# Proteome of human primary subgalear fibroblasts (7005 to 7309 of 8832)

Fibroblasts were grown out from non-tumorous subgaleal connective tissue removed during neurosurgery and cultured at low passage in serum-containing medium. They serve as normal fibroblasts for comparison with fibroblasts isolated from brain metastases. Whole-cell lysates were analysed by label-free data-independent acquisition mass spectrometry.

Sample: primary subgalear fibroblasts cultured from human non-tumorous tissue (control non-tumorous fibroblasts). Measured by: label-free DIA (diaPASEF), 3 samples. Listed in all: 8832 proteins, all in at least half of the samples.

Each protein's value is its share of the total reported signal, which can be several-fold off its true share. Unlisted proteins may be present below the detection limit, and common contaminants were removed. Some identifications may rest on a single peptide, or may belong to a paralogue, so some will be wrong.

| gene | amount (ppm) | seen in |
| --- | --- | --- |
| SMYD2 | 6.8 | 3/3 |
| C1orf52 | 6.8 | 3/3 |
| MT-CO3 | 6.8 | 3/3 |
| RPF1 | 6.7 | 3/3 |
| F3 | 6.7 | 3/3 |
| CMIP | 6.7 | 3/3 |
| OGFOD1 | 6.7 | 3/3 |
| PHKG2 | 6.7 | 3/3 |
| RABAC1 | 6.7 | 3/3 |
| JUP | 6.7 | 3/3 |
| TOP3A | 6.7 | 3/3 |
| ARHGAP39 | 6.7 | 3/3 |
| HMCES | 6.7 | 3/3 |
| ZMYND11 | 6.7 | 3/3 |
| TMEM260 | 6.7 | 3/3 |
| NECAB2 | 6.7 | 3/3 |
| NAPEPLD | 6.7 | 3/3 |
| ASPN | 6.7 | 3/3 |
| CYBA | 6.7 | 3/3 |
| SBNO1 | 6.7 | 3/3 |
| F11R | 6.7 | 3/3 |
| RNF2 | 6.7 | 3/3 |
| PSME3IP1 | 6.7 | 3/3 |
| MED19 | 6.7 | 3/3 |
| METTL15 | 6.7 | 3/3 |
| RRAGA | 6.7 | 3/3 |
| PSG4 | 6.7 | 3/3 |
| TBX15 | 6.7 | 3/3 |
| CD320 | 6.7 | 3/3 |
| SLITRK4 | 6.7 | 3/3 |
| LRRC1 | 6.7 | 3/3 |
| DESI1 | 6.6 | 3/3 |
| SAMD1 | 6.6 | 3/3 |
| UBR7 | 6.6 | 3/3 |
| C2orf49 | 6.6 | 3/3 |
| POLR3B | 6.6 | 3/3 |
| DPH3 | 6.6 | 3/3 |
| C6orf132 | 6.6 | 3/3 |
| PET100 | 6.6 | 3/3 |
| PCDH17 | 6.6 | 3/3 |
| NRF1 | 6.6 | 3/3 |
| NVL | 6.6 | 3/3 |
| DNAJC25 | 6.6 | 3/3 |
| RNF121 | 6.6 | 3/3 |
| ALG6 | 6.6 | 3/3 |
| WRAP53 | 6.6 | 3/3 |
| RFX1 | 6.6 | 3/3 |
| RPP14 | 6.6 | 3/3 |
| SLC25A35 | 6.6 | 3/3 |
| MRTFB | 6.6 | 3/3 |
| NKAP | 6.6 | 3/3 |
| DNAH5 | 6.6 | 3/3 |
| MTNAP1 | 6.6 | 3/3 |
| SLC35G2 | 6.6 | 3/3 |
| JUN | 6.6 | 3/3 |
| TMEM219 | 6.5 | 3/3 |
| ADAMTS4 | 6.5 | 3/3 |
| C1RL | 6.5 | 3/3 |
| AZGP1 | 6.5 | 3/3 |
| CENPC | 6.5 | 3/3 |
| EEF2KMT | 6.5 | 3/3 |
| DIRAS2 | 6.5 | 3/3 |
| FEZ1 | 6.5 | 3/3 |
| PMS2 | 6.5 | 3/3 |
| CABLES1 | 6.5 | 3/3 |
| DIXDC1 | 6.5 | 3/3 |
| NOL8 | 6.5 | 3/3 |
| TMEM181 | 6.5 | 3/3 |
| RIN2 | 6.5 | 3/3 |
| YJU2B | 6.5 | 3/3 |
| TRUB2 | 6.5 | 3/3 |
| LY75 | 6.5 | 3/3 |
| SENP1 | 6.5 | 3/3 |
| YTHDC1 | 6.5 | 3/3 |
| PTN | 6.5 | 3/3 |
| CRPPA | 6.5 | 3/3 |
| SPC24 | 6.5 | 3/3 |
| KDELR1 | 6.5 | 3/3 |
| SEPTIN6 | 6.4 | 3/3 |
| KYAT1 | 6.4 | 3/3 |
| MTCL2 | 6.4 | 3/3 |
| KCNK2 | 6.4 | 3/3 |
| RNF7 | 6.4 | 3/3 |
| ATXN1 | 6.4 | 3/3 |
| UBE2J2 | 6.4 | 3/3 |
| SNED1 | 6.4 | 3/3 |
| N4BP2 | 6.4 | 3/3 |
| FZD6 | 6.4 | 3/3 |
| INTS15 | 6.4 | 3/3 |
| RCOR1 | 6.4 | 3/3 |
| KAZN | 6.4 | 3/3 |
| RBM23 | 6.4 | 3/3 |
| BTBD1 | 6.4 | 3/3 |
| TLK1 | 6.4 | 3/3 |
| TRAK1 | 6.4 | 3/3 |
| CTSC | 6.4 | 3/3 |
| UBXN2B | 6.4 | 3/3 |
| TTC9 | 6.4 | 3/3 |
| ORMDL3 | 6.4 | 3/3 |
| TNRC6C | 6.4 | 3/3 |
| ZBTB47 | 6.4 | 3/3 |
| DHX58 | 6.4 | 3/3 |
| SMIM19 | 6.4 | 3/3 |
| GCA | 6.3 | 3/3 |
| TRAF5 | 6.3 | 3/3 |
| GTF2E2 | 6.3 | 3/3 |
| ZNF740 | 6.3 | 3/3 |
| CDK5RAP1 | 6.3 | 3/3 |
| LRRK2 | 6.3 | 3/3 |
| ETAA1 | 6.3 | 2/3 |
| ZNF652 | 6.3 | 3/3 |
| TPGS1 | 6.3 | 3/3 |
| ABHD6 | 6.3 | 3/3 |
| MRPL54 | 6.3 | 3/3 |
| TAF6L | 6.3 | 3/3 |
| BBX | 6.3 | 3/3 |
| PHRF1 | 6.3 | 3/3 |
| HAVCR2 | 6.3 | 3/3 |
| VGLL4 | 6.3 | 3/3 |
| MIB2 | 6.3 | 3/3 |
| KNL1 | 6.3 | 3/3 |
| RRN3 | 6.3 | 3/3 |
| TMEM208 | 6.3 | 3/3 |
| NHS | 6.3 | 3/3 |
| RCOR3 | 6.3 | 3/3 |
| POT1 | 6.3 | 3/3 |
| PITPNC1 | 6.3 | 3/3 |
| HAUS1 | 6.3 | 3/3 |
| AJUBA | 6.3 | 3/3 |
| ITFG2 | 6.3 | 3/3 |
| CHEK2 | 6.3 | 3/3 |
| CMPK2 | 6.3 | 3/3 |
| USP30 | 6.3 | 3/3 |
| KNOP1 | 6.2 | 3/3 |
| SPATA2L | 6.2 | 3/3 |
| POLR3A | 6.2 | 3/3 |
| PCF11 | 6.2 | 3/3 |
| F8 | 6.2 | 3/3 |
| FMC1 | 6.2 | 3/3 |
| ZGPAT | 6.2 | 3/3 |
| STRADB | 6.2 | 3/3 |
| SHKBP1 | 6.2 | 3/3 |
| MKLN1 | 6.2 | 3/3 |
| FBXO6 | 6.2 | 3/3 |
| ATN1 | 6.2 | 3/3 |
| KLHL11 | 6.2 | 3/3 |
| VPS13B | 6.2 | 3/3 |
| APTX | 6.2 | 3/3 |
| YEATS2 | 6.2 | 3/3 |
| ZCCHC3 | 6.2 | 3/3 |
| MTRR | 6.2 | 3/3 |
| AMOTL1 | 6.2 | 3/3 |
| RNGTT | 6.2 | 3/3 |
| LATS2 | 6.2 | 3/3 |
| CDC42SE2 | 6.2 | 3/3 |
| TDRKH | 6.2 | 3/3 |
| FOXK2 | 6.2 | 3/3 |
| FBXO2 | 6.2 | 3/3 |
| TRAPPC6A | 6.2 | 3/3 |
| SLC25A44 | 6.2 | 3/3 |
| LPIN2 | 6.2 | 3/3 |
| SMC5 | 6.2 | 3/3 |
| FABP4 | 6.2 | 3/3 |
| GAS1 | 6.2 | 3/3 |
| FBXL2 | 6.1 | 3/3 |
| CLEC11A | 6.1 | 3/3 |
| CCSER1 | 6.1 | 3/3 |
| EFCAB7 | 6.1 | 3/3 |
| TAF4 | 6.1 | 3/3 |
| ZNF148 | 6.1 | 3/3 |
| GDPGP1 | 6.1 | 3/3 |
| PLEKHG2 | 6.1 | 3/3 |
| AGBL2 | 6.1 | 3/3 |
| UBASH3A | 6.1 | 3/3 |
| CDH4 | 6.1 | 3/3 |
| MVB12B | 6.1 | 3/3 |
| TMEM127 | 6.1 | 3/3 |
| ANAPC10 | 6.1 | 3/3 |
| KDM1B | 6.1 | 3/3 |
| PCNX3 | 6.1 | 3/3 |
| NPR3 | 6.1 | 3/3 |
| NAV3 | 6.1 | 3/3 |
| TASP1 | 6.1 | 3/3 |
| PCDHGB4 | 6.1 | 3/3 |
| PCDH7 | 6.1 | 3/3 |
| REEP6 | 6.1 | 3/3 |
| MTO1 | 6.1 | 3/3 |
| ZNF830 | 6.1 | 3/3 |
| SMC6 | 6.1 | 3/3 |
| MMS22L | 6.1 | 2/3 |
| SLC9A7 | 6.1 | 3/3 |
| DTX2 | 6.1 | 3/3 |
| INSR | 6.1 | 3/3 |
| LCMT2 | 6.1 | 3/3 |
| UIMC1 | 6.1 | 3/3 |
| CINP | 6.1 | 3/3 |
| SORCS2 | 6.1 | 3/3 |
| PARP16 | 6.1 | 3/3 |
| ZDHHC17 | 6.1 | 3/3 |
| ANKRD30B | 6 | 3/3 |
| PKNOX1 | 6 | 3/3 |
| SIRT6 | 6 | 3/3 |
| VAMP4 | 6 | 3/3 |
| RNF220 | 6 | 3/3 |
| CLIC6 | 6 | 3/3 |
| PGGHG | 6 | 3/3 |
| IFFO2 | 6 | 3/3 |
| CBX6 | 6 | 3/3 |
| POLH | 6 | 3/3 |
| TGS1 | 6 | 3/3 |
| PRMT7 | 6 | 3/3 |
| RUBCN | 6 | 3/3 |
| RNF34 | 6 | 3/3 |
| FBXO45 | 6 | 3/3 |
| FBXW11 | 6 | 3/3 |
| GRAMD1A | 6 | 3/3 |
| MARS2 | 6 | 3/3 |
| TBC1D16 | 6 | 3/3 |
| TYW5 | 6 | 3/3 |
| TERF2 | 6 | 3/3 |
| NATD1 | 6 | 3/3 |
| POLR3F | 6 | 3/3 |
| IDS | 6 | 3/3 |
| TEPSIN | 6 | 3/3 |
| CCN5 | 6 | 3/3 |
| DAXX | 6 | 3/3 |
| PFKFB1 | 6 | 3/3 |
| CIB1 | 5.9 | 3/3 |
| AMOT | 5.9 | 3/3 |
| CEP350 | 5.9 | 3/3 |
| KHDC4 | 5.9 | 3/3 |
| SLC26A6 | 5.9 | 3/3 |
| ENGASE | 5.9 | 3/3 |
| ADCK5 | 5.9 | 3/3 |
| YEATS4 | 5.9 | 3/3 |
| AGT | 5.9 | 2/3 |
| PLEKHA3 | 5.9 | 3/3 |
| PRC1 | 5.9 | 2/3 |
| KDM4A | 5.9 | 3/3 |
| CWC25 | 5.9 | 3/3 |
| NDOR1 | 5.9 | 3/3 |
| DOLPP1 | 5.9 | 3/3 |
| PHF6 | 5.9 | 3/3 |
| NCOA2 | 5.9 | 3/3 |
| ID3 | 5.9 | 3/3 |
| ACTMAP | 5.9 | 3/3 |
| ALDH3A1 | 5.9 | 2/3 |
| GANC | 5.9 | 2/3 |
| ACVRL1 | 5.9 | 3/3 |
| ZNHIT2 | 5.9 | 3/3 |
| PHF21A | 5.9 | 3/3 |
| WDTC1 | 5.9 | 3/3 |
| C11orf96 | 5.9 | 3/3 |
| ARHGAP28 | 5.9 | 3/3 |
| BRD9 | 5.9 | 3/3 |
| RAB6B | 5.9 | 3/3 |
| CTDSPL2 | 5.9 | 3/3 |
| DGKH | 5.9 | 3/3 |
| PPT2 | 5.9 | 3/3 |
| FES | 5.9 | 3/3 |
| PHF2 | 5.9 | 3/3 |
| FRRS1 | 5.9 | 3/3 |
| UTP23 | 5.9 | 3/3 |
| SHCBP1 | 5.8 | 3/3 |
| ITIH5 | 5.8 | 3/3 |
| CHD1L | 5.8 | 3/3 |
| LLPH | 5.8 | 2/3 |
| FBXO42 | 5.8 | 3/3 |
| TXNL4B | 5.8 | 3/3 |
| SFXN4 | 5.8 | 3/3 |
| TAF6 | 5.8 | 3/3 |
| CERS4 | 5.8 | 3/3 |
| ZDHHC20 | 5.8 | 3/3 |
| TAF8 | 5.8 | 3/3 |
| WDR73 | 5.8 | 3/3 |
| MEGF9 | 5.8 | 3/3 |
| SYF2 | 5.8 | 3/3 |
| PSG5 | 5.8 | 3/3 |
| STK17A | 5.8 | 3/3 |
| CCP110 | 5.8 | 3/3 |
| DHX40 | 5.8 | 3/3 |
| CERS6 | 5.8 | 3/3 |
| PAAT | 5.8 | 3/3 |
| ADNP2 | 5.8 | 3/3 |
| SH3RF3 | 5.8 | 3/3 |
| NT5C3B | 5.8 | 3/3 |
| KLHL41 | 5.8 | 3/3 |
| PI4K2B | 5.8 | 3/3 |
| DNAJC14 | 5.7 | 3/3 |
| DEPTOR | 5.7 | 3/3 |
| CFAP418 | 5.7 | 3/3 |
| ATR | 5.7 | 3/3 |
| SLC8A1 | 5.7 | 3/3 |
| SGIP1 | 5.7 | 3/3 |
| MKNK1 | 5.7 | 3/3 |
| CNEP1R1 | 5.7 | 3/3 |
| CPLANE1 | 5.7 | 3/3 |
| OPHN1 | 5.7 | 3/3 |
| MAP4K2 | 5.7 | 3/3 |
| CMTR2 | 5.7 | 3/3 |
| HDAC10 | 5.7 | 3/3 |
| WNK3 | 5.7 | 3/3 |
| UBN1 | 5.7 | 3/3 |
| TAF9 | 5.7 | 3/3 |
| INO80 | 5.7 | 3/3 |